# GLYMA_03G098900 – Enoyl reductase (ER) domain-containing protein in Glycine max [I1JMF7]

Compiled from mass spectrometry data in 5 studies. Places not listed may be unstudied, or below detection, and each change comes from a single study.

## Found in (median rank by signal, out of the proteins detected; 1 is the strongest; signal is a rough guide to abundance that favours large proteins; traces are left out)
* leaf  rank 570 of 1900 (3 studies, 500 to 1100)
* seed  rank 1100 of 3500 (1 study)

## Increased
* leaves of soybean plants (Glycine max) | Tetranychus urticae infestation (21 days) vs not infested | quantified only in infested 21 days (n=3)